**Prostaglandin reductase 1 (PTGR1), Cavia porcellus**

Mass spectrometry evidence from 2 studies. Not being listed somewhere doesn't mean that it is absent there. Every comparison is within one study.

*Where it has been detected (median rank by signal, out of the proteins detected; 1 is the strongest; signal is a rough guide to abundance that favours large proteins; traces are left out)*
choroid: rank 1300 of 6700 (1 study)
cochlea: rank 580 of 1300 (1 study)
sclera: rank 1900 of 6100 (1 study)
retina: rank 3300 of 6600 (1 study)